UHRF1, E3 ubiquitin-protein ligase UHRF1 in Homo sapiens [Q96T88] (entries 1 to 294 of 883)

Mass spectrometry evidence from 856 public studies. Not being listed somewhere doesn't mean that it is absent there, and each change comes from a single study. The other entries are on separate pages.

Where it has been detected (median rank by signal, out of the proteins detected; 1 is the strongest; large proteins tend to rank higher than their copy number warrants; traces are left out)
- oocytes	no. 29 of 1900 (1 study)
- 2-cell embryo	no. 86 of 6100 (1 study)
- germinal vesicle oocytes	no. 140 of 6000 (1 study)
- KARPAS-45 cells	no. 200 of 3400 (1 study)
- RS4;11 cells	no. 270 of 5800 (1 study)
- ALL-SIL cells	no. 210 of 3300 (1 study)
- P12-ICHIKAWA cells	no. 260 of 3300 (1 study)
- SEM cells	no. 410 of 8100 (1 study)
- blastocyst	no. 370 of 5800 (1 study)
- T-ALL cells	no. 420 of 7500 (1 study)
- MOLT-4 cells	no. 370 of 5600 (2 studies, 160 to 580)
- RH36 cells	no. 350 of 4300 (1 study)
- Flp-In T-REx 293 cells	no. 550 of 8300 (1 study)
- CCRF-CEM cells	no. 380 of 3600 (1 study)
- KBM-7 cells	no. 590 of 7500 (1 study)
- EOL-1 cells	no. 540 of 5900 (1 study)
- 1BR3-hTERT cells	no. 610 of 7400 (1 study)
- embryoid bodies	no. 610 of 7200 (1 study)
- D283 Med cells	no. 720 of 9600 (1 study)
- TIG-3 cells	no. 620 of 6700 (1 study)
- UT-7 cells	no. 600 of 5900 (1 study)
- HPB-ALL cells	no. 460 of 3200 (1 study)
- 1321N1 cells	no. 850 of 11000 (1 study)
- TEX cells	no. 670 of 6800 (1 study)
- NALM-6 cells	no. 740 of 8100 (1 study)
- aortic smooth muscle cells	no. 600 of 5300 (1 study)
- RD cells (Homo sapiens with Enterovirus A71)	no. 420 of 2600 (1 study)
- OCI-AML2 cells	no. 620 of 5200 (2 studies, 590 to 650)
- SU-DIPGXIII cells	no. 440 of 2600 (1 study)
- HSMM-C3 cells	no. 580 of 4100 (1 study)
- ML-2 cells	no. 700 of 5800 (1 study)
- Ishikawa cells	no. 760 of 6800 (1 study)
- PEER cells	no. 540 of 3400 (1 study)
- SUP-T1 cells	no. 480 of 2700 (2 studies, 370 to 600)
- HL-60 cells	no. 690 of 5500 (4 studies, 450 to 1000)
- T-REx-293 cells	no. 810 of 7100 (2 studies, 720 to 900)
- MM6 cells	no. 750 of 5900 (1 study)
- OCI-AML5 cells	no. 770 of 5900 (1 study)
- SK-N-BE(2) cells (Homo sapiens with Human alphaherpesvirus 3)	no. 750 of 5600 (1 study)
- trophectoderm stem cells	no. 560 of 3000 (1 study)
- kidney organoids	no. 610 of 3500 (1 study)
- PNT1A cells	no. 760 of 5300 (1 study)
- fibroblasts	no. 890 of 7300 (3 studies, 620 to 3500)
- fibroblasts (Homo sapiens with Murine respirovirus)	no. 900 of 7300 (1 study)
- RC-K8 cells	no. 950 of 7800 (1 study)
- A673 cells	no. 830 of 5900 (2 studies, 670 to 980)
- Mono-Mac-6 cells	no. 860 of 6000 (1 study)
- PL-21 cells	no. 850 of 5700 (1 study)
- PLB-985 cells	no. 860 of 5900 (1 study)
- NCI-H660 cells	no. 1100 of 9500 (1 study)
- SKM-1 cells	no. 870 of 6000 (1 study)
- C-28/I2 cells	no. 700 of 3800 (1 study)
- OCI-Ly1 cells	no. 1000 of 7900 (1 study)
- MD55A3 cells	no. 1000 of 7700 (1 study)
- cultured breast cell line	no. 960 of 6900 (1 study)
- HSB-2 cells	no. 660 of 3300 (1 study)
- CD4+ T cells	no. 1000 of 7700 (2 studies, 490 to 1600)
- MOLT-16 cells	no. 680 of 3400 (1 study)
- HAP1 cells	no. 990 of 7100 (11 studies, middle half 830 to 1300)
- KYSE-270 cells	no. 1100 of 8300 (1 study)
- PEO1 cells	no. 950 of 6300 (1 study)
- BT-20 cells	no. 1100 of 8100 (1 study)
- LS180 cells	no. 1300 of 11000 (1 study)
- OV231 cells	no. 1000 of 7200 (1 study)
- cancer cell lines	no. 1000 of 6900 (2 studies, 910 to 1100)
- prostate cancer cells	no. 1000 of 7100 (3 studies, 750 to 3100)
- MDA-MB-435 cells	no. 540 of 2000 (1 study)
- acute myeloid leukemia cells	no. 800 of 4300 (1 study)
- OE33 cells	no. 900 of 5500 (1 study)
- neural progenitor cells	no. 1100 of 7300 (3 studies, 170 to 1800)
- NCI-H1568 cells	no. 1100 of 7200 (1 study)
- KG-1a cells	no. 1000 of 6000 (1 study)
- MEL202 R625G-DEG cells	no. 1200 of 7900 (1 study)
- Ewing sarcoma xenograft tumors (Homo sapiens with Mus musculus)	no. 990 of 5600 (1 study)
- bladder cancer cell lines	no. 930 of 4900 (1 study)
- Flp-In 293 cells	no. 1200 of 7700 (1 study)
- OCI cells	no. 740 of 2900 (1 study)
- MO3.13 cells	no. 620 of 2000 (3 studies, 430 to 1200)
- HFFF-TERT fibroblasts (Homo sapiens with Vaccinia virus)	no. 1200 of 6900 (2 studies, 1100 to 1200)
- RKO cells	no. 1000 of 5200 (9 studies, middle half 860 to 1200)
- SNU-C5 cells (Homo sapiens with Escherichia coli)	no. 1300 of 9100 (1 study)
- HSC-6 cells	no. 800 of 3200 (1 study)
- HEK293 Flp-In cells	no. 1300 of 8400 (1 study)
- WaGa cells (Homo sapiens with Merkel cell polyomavirus)	no. 920 of 4200 (1 study)
- SNU-423 cells	no. 1200 of 6600 (1 study)
- SF188 cells	no. 760 of 2800 (1 study)
- HCT116 cells	no. 1100 of 5300 (33 studies, middle half 830 to 1300)
- PeTa cells	no. 880 of 3700 (1 study)
- VM-Cub-1 cells	no. 720 of 2400 (1 study)
- SNU-C5 cells	no. 1300 of 8000 (1 study)
- LM2 cells	no. 1300 of 7400 (1 study)
- LOUCY cells	no. 890 of 3600 (1 study)
- OCI-AML3 cells	no. 970 of 4300 (3 studies, 950 to 1600)
- OECM-1 cells	no. 1200 of 6700 (1 study)
- 293T cells (Homo sapiens with Severe acute respiratory syndrome coronavirus 2)	no. 1300 of 7600 (1 study)
- HFFF-TERT fibroblasts	no. 1200 of 6900 (2 studies, 1100 to 1300)
- RD cells	no. 1300 of 7700 (2 studies, 600 to 2000)
- MelJuSo cells	no. 1100 of 5000 (2 studies, 400 to 1800)
- Burkitt lymphoma tumor	no. 1100 of 4900 (1 study)
- VL-17A cells	no. 1200 of 6100 (1 study)
- SaOS-2 cells	no. 1100 of 5400 (2 studies, 750 to 1500)
- BE(2)-C cells	no. 1100 of 5400 (2 studies, 840 to 1400)
- ovarian clear cell carcinoma cells	no. 1200 of 6100 (1 study)
- THP-1 cells (Homo sapiens with Semliki Forest virus)	no. 1100 of 4900 (1 study)
- CD8+ CAR-T cells	no. 1200 of 6400 (1 study)
- KM12 cells	no. 1300 of 6700 (1 study)
- BJ-5ta cells	no. 1300 of 6400 (1 study)
- NB4 cells	no. 1200 of 6000 (1 study)
- Kasumi-1 cells	no. 1200 of 5200 (2 studies, 1000 to 1300)
- HaCaT cells	no. 1400 of 7100 (4 studies, 1100 to 3500)
- SIG-M5 cells	no. 1200 of 5800 (1 study)
- LUHMES cells	no. 1100 of 4700 (2 studies, 740 to 1500)
- Ramos cells	no. 1200 of 5500 (4 studies, 760 to 1600)
- embryonic stem cells	no. 1400 of 7200 (5 studies, 1100 to 3600)
- KM12L4a cells	no. 1200 of 5600 (1 study)
- DKFZ-BT40 cells	no. 1200 of 5600 (1 study)
- U937 cells	no. 1200 of 5400 (6 studies, 660 to 2000)
- ME-1 cells	no. 1300 of 5800 (1 study)
- MRC-5 cells	no. 990 of 3500 (1 study)
- SCaBER cells	no. 1200 of 5400 (1 study)
- A431 cells	no. 1500 of 7900 (3 studies, 600 to 2000)
- KG-1 cells	no. 1300 of 6000 (1 study)
- SD-1 cells	no. 1300 of 5700 (1 study)
- renal proximal tubular epithelial cells (Homo sapiens with BK polyomavirus)	no. 1500 of 7500 (1 study)
- Jurkat cells	no. 1300 of 5900 (18 studies, middle half 880 to 1800)
- glioma stem cells	no. 1400 of 7000 (3 studies, 950 to 1600)
- LPS141 cells	no. 1600 of 8200 (1 study)
- LN-229 cells	no. 920 of 2900 (1 study)
- CD4+ CAR-T cells	no. 1200 of 5100 (1 study)
- cervical squamous cell carcinoma cells	no. 1400 of 6300 (1 study)
- colon cancer cells	no. 1400 of 6100 (1 study)
- THP-1 cells	no. 1200 of 4800 (17 studies, middle half 800 to 1700)
- HCCLM3 cells	no. 1400 of 5800 (1 study)
- CHP-212 cells	no. 780 of 1900 (1 study)
- SW620 cells	no. 1400 of 6500 (5 studies, 1300 to 1800)
- HEK293 cells	no. 1400 of 5900 (49 studies, middle half 890 to 1700)
- A1847 cells	no. 1200 of 4400 (1 study)
- Huh7 cells (Homo sapiens with Severe acute respiratory syndrome coronavirus 2)	no. 1600 of 7600 (1 study)
- SW480 cells	no. 1500 of 6700 (8 studies, middle half 1100 to 1700)
- high-grade glioma	no. 1200 of 4600 (1 study)
- HaCaT cells (Homo sapiens with Human alphaherpesvirus 1)	no. 1400 of 5800 (1 study)
- fibroblasts (Homo sapiens with human cytomegalovirus)	no. 1500 of 6600 (1 study)
- ventricular zone	no. 950 of 2600 (1 study)
- NCI-H23 cells	no. 1400 of 5400 (2 studies, 850 to 1900)
- MV4-11 cells	no. 1500 of 6300 (6 studies, 710 to 2000)
- A549 cells (Homo sapiens with Human adenovirus C serotype 5)	no. 1400 of 5600 (1 study)
- CD34+ bone marrow cells	no. 1200 of 4100 (1 study)
- JeKo-1 cells	no. 1400 of 5500 (1 study)
- Hs 578T cells	no. 1400 of 5500 (1 study)
- HEK293T cells	no. 1400 of 5600 (38 studies, middle half 1100 to 2000)
- HT-29 cells	no. 1600 of 7100 (6 studies, 920 to 3100)
- Hep3B2.1-7 cells	no. 1600 of 6600 (1 study)
- H4 cells	no. 1400 of 5100 (1 study)
- MDA-MB-231-LM2 cells	no. 1500 of 5600 (1 study)
- SCC13 cells	no. 1300 of 4400 (1 study)
- MIA PaCa-2 cells	no. 1500 of 5600 (8 studies, middle half 1200 to 1700)
- IMR-32 cells	no. 1100 of 3200 (1 study)
- Huh7 cells	no. 1700 of 7300 (10 studies, middle half 1600 to 2900)
- SW1990 cells	no. 1700 of 7000 (1 study)
- JJN-3 cells	no. 1800 of 8400 (1 study)
- OVCAR-8 cells	no. 1500 of 6000 (3 studies, 1100 to 2500)
- activated CD4+ T cells	no. 1200 of 3400 (1 study)
- LS1034 cells	no. 1800 of 7900 (1 study)
- 293T cells	no. 1500 of 5400 (2 studies, 1300 to 1700)
- stem cell-derived cerebral organoids	no. 1500 of 5600 (1 study)
- QBI-293 cells	no. 1700 of 7000 (1 study)
- U-87 MG cells	no. 1800 of 7900 (2 studies, 1600 to 2000)
- HUVEC-CS cells	no. 1600 of 5900 (1 study)
- lentoid bodies	no. 1900 of 8700 (1 study)
- HMC3 cells	no. 1800 of 8100 (2 studies, 1200 to 2500)
- astrocytes	no. 1000 of 2400 (1 study)
- SU.86.86 cells	no. 1800 of 7900 (1 study)
- cultured cancer cells	no. 1900 of 8300 (1 study)
- T cells	no. 1400 of 4200 (6 studies, 1000 to 2900)
- U1 cells (Homo sapiens with Human immunodeficiency virus 1)	no. 1700 of 6400 (1 study)
- UM-UC-3 cells	no. 1400 of 4100 (2 studies, 1200 to 1600)
- Huh7 xenograft tumor (Homo sapiens with Mus musculus)	no. 1400 of 4400 (1 study)
- SKOV3-IP1 cells	no. 1700 of 6300 (1 study)
- SW48 cells	no. 1200 of 3400 (1 study)
- SK-MEL-147 cells	no. 1900 of 8000 (1 study)
- RT-112 cells	no. 1100 of 2600 (2 studies, 910 to 1300)
- HK-2 cells (Homo sapiens with Severe acute respiratory syndrome coronavirus 2)	no. 1400 of 4300 (1 study)
- induced pluripotent stem cells	no. 1900 of 7700 (14 studies, middle half 1500 to 2100)
- renal proximal tubular epithelial cells	no. 1900 of 7500 (1 study)
- MOLM-13 cells	no. 1500 of 4800 (4 studies, 940 to 2300)
- Panc 10.05 cells	no. 1600 of 5500 (1 study)
- gastric cancer cell lines	no. 1900 of 7500 (1 study)
- A2780 cells	no. 1900 of 7300 (3 studies, 1800 to 2700)
- EA.hy926 cells	no. 1900 of 7900 (2 studies, 1700 to 2200)
- AC16 cells	no. 1800 of 6500 (2 studies, 1400 to 2100)
- bone marrow stromal stem cells	no. 1300 of 3700 (1 study)
- A375 cells	no. 1700 of 6000 (12 studies, middle half 1400 to 2200)
- NB1 cells	no. 2000 of 8300 (2 studies, 1700 to 2400)
- foreskin fibroblasts	no. 1900 of 7200 (1 study)
- SeAx cells	no. 1300 of 3500 (1 study)
- HLE-B3 cells	no. 1500 of 4600 (1 study)
- COR-L24 cells	no. 2100 of 8500 (1 study)
- DKFZ-BT66 cells	no. 1700 of 5700 (1 study)
- NCI-H1975 cells	no. 2000 of 7900 (1 study)
- MAST109 cells	no. 2100 of 8700 (1 study)
- GP2d cells	no. 1800 of 6200 (1 study)
- U2OS cells	no. 1700 of 5400 (17 studies, middle half 1200 to 2300)
- OMM2.3 cells	no. 1300 of 3300 (1 study)
- iPSC-derived cardiomyocytes	no. 2100 of 8600 (2 studies, 1800 to 2400)
- MKL-1 cells (Homo sapiens with Merkel cell polyomavirus)	no. 1400 of 3900 (1 study)
- HEL92.1.7 cells	no. 1800 of 5800 (1 study)
- SK-N-BE(2) cells	no. 1900 of 6600 (2 studies, 900 to 2900)
- HPAC cells	no. 1500 of 4300 (2 studies)
- hTERT RPE-1 cells	no. 2000 of 7100 (3 studies, 1200 to 3600)
- induced regulatory T cells	no. 1400 of 3500 (1 study)
- N/TERT-1 keratinocytes	no. 2000 of 6900 (1 study)
- neuroblastoma cells	no. 1200 of 2700 (2 studies, 1100 to 1400)
- SET-2 cells	no. 1800 of 5900 (1 study)
- T24 cells	no. 1600 of 4400 (4 studies, 670 to 2800)
- H9 embryonic stem cells	no. 1600 of 4600 (1 study)
- tumor pericytes	no. 1800 of 5600 (1 study)
- A431/CCKBR cells	no. 1400 of 3500 (1 study)
- urinary bladder	no. 1600 of 4600 (1 study)
- medulloblastoma	no. 2100 of 7700 (2 studies, 1700 to 2600)
- brain endothelial cells	no. 2200 of 8500 (1 study)
- Mast97 cells	no. 2300 of 8700 (1 study)
- fibroblasts (Homo sapiens with Human betaherpesvirus 5)	no. 2000 of 6900 (1 study)
- SH-SY5Y cells	no. 2100 of 7500 (12 studies, middle half 1600 to 2500)
- RPTEC/TERT1 cells	no. 1400 of 3300 (2 studies)
- 451Lu cells	no. 1600 of 4000 (1 study)
- OV81.2 cells	no. 2100 of 7200 (1 study)
- BLM cells	no. 2200 of 7700 (1 study)
- RPMI-8226 cells	no. 2000 of 6200 (2 studies, 1300 to 2600)
- low-grade serous ovarian cancer cells	no. 1500 of 3400 (1 study)
- prostate tumor orthograft (Homo sapiens with Mus musculus)	no. 1400 of 3100 (1 study)
- MM.1S cells	no. 1900 of 5900 (7 studies, 850 to 3000)
- NCI-H929 cells	no. 2300 of 8500 (1 study)
- HPNE cells	no. 1800 of 4900 (1 study)
- Ewing sarcoma cells	no. 2200 of 7300 (1 study)
- luminal progenitor cells	no. 2000 of 5800 (1 study)
- AC16 cells (Homo sapiens with Severe acute respiratory syndrome coronavirus 2)	no. 1700 of 4400 (1 study)
- H1299 cells	no. 2200 of 7300 (3 studies, 2200 to 3900)
- C1R cells	no. 1200 of 2200 (1 study)
- MCF-7 cells	no. 1900 of 5200 (26 studies, middle half 1500 to 2400)
- OVCAR-3 cells	no. 2400 of 8700 (2 studies, 1700 to 3100)
- epithelial cells	no. 1400 of 2900 (1 study)
- MDA-MB-231 cells	no. 1800 of 4800 (30 studies, middle half 1200 to 2100)
- CuFi-5 cells	no. 1600 of 3700 (1 study)
- A375R cells	no. 2000 of 5600 (1 study)
- KGN cells	no. 1500 of 3500 (1 study)
- iPSC-derived myoblasts	no. 2000 of 5700 (1 study)
- SK-MEL-28 cells	no. 2200 of 7000 (2 studies, 1800 to 2600)
- PC-3 and PC-3M cells	no. 1400 of 2600 (1 study)
- PC-3 cells	no. 2200 of 6900 (7 studies, 1200 to 3800)
- HT-1080 cells	no. 1900 of 5000 (5 studies, 1100 to 3100)
- lymphoma cell lines	no. 2500 of 9100 (1 study)
- DU145 cells	no. 2100 of 6200 (2 studies, 2000 to 2300)
- HFE cells	no. 1100 of 1700 (1 study)
- SUIT-2 cells	no. 1400 of 2500 (1 study)
- NCI-H2030 cells	no. 2200 of 6500 (2 studies, 2100 to 2200)
- mammary xenograft tumor (Homo sapiens with Mus musculus)	no. 2500 of 8100 (1 study)
- K562 cells	no. 2200 of 6500 (20 studies, middle half 1800 to 2900)
- HFF-1 cells (Homo sapiens with Human betaherpesvirus 5)	no. 1900 of 5100 (1 study)
- Huh7 cells (Homo sapiens with MERS coronavirus)	no. 2300 of 6900 (1 study)
- 1411H cells	no. 1300 of 2100 (1 study)
- MDA-MB-468 cells	no. 2200 of 6200 (4 studies, 1600 to 2700)
- KM12SM cells	no. 2300 of 6700 (1 study)
- urothelial cells (Homo sapiens with BK polyomavirus)	no. 2400 of 7500 (1 study)
- hESC-derived organoids	no. 2400 of 7200 (1 study)
- Huh7 cells (Homo sapiens with SARS coronavirus)	no. 2300 of 6500 (1 study)
- hCMEC/D3 cells	no. 2100 of 5500 (2 studies, 1900 to 2200)
- WM-266-4 cells	no. 1400 of 2500 (1 study)
- Merkel cell carcinoma xenograft tumor (Homo sapiens with Mus musculus)	no. 2900 of 11000 (1 study)
- AML cells	no. 2200 of 5800 (4 studies, 920 to 4200)
- SK-N-BE(2)-C cells	no. 2000 of 4700 (1 study)
- mammary epithelial and breast cancer cell lines	no. 1900 of 4300 (1 study)
- medulloblastoma tumor	no. 2600 of 8300 (1 study)
- 92-1 cells	no. 1600 of 2900 (1 study)
- HD-MB03 cells	no. 1900 of 4300 (2 studies, 1900 to 2000)
- H441 cells	no. 2500 of 7600 (3 studies, 1500 to 3100)
- HFFF2 cells (Homo sapiens with Human betaherpesvirus 5)	no. 2400 of 6800 (1 study)
- RPE1 cells	no. 2000 of 4600 (3 studies, 1500 to 3300)
- H1975 cells	no. 1600 of 3000 (1 study)
- WPMY-1 cells	no. 1600 of 3100 (1 study)
- Capan-2 cells	no. 2000 of 4900 (1 study)
- aortic endothelial cells	no. 2700 of 8600 (1 study)
- hTERT-BJ-5ta fibroblasts	no. 1400 of 2300 (1 study)
- GAMG cells	no. 2500 of 7000 (2 studies, 2200 to 2700)
- peripheral blood AML blasts	no. 2200 of 5500 (1 study)
- thymus	no. 1600 of 3100 (1 study)
- NCH82 cells	no. 1500 of 2600 (1 study)
- vertebra bone marrow	no. 2200 of 5400 (1 study)
- BT-549 cells	no. 2300 of 5900 (4 studies, 2000 to 2500)
- HepG2 cells	no. 2500 of 7200 (15 studies, middle half 2100 to 3900)
- Caki-1 cells	no. 1700 of 3400 (1 study)
- BT40 cells	no. 2000 of 4600 (1 study)
- U251 cells	no. 2400 of 6600 (2 studies, 2100 to 2700)
- HMy2.C1R cells	no. 2600 of 7700 (1 study)
- iPSC-derived cardiac cells	no. 2500 of 6800 (1 study)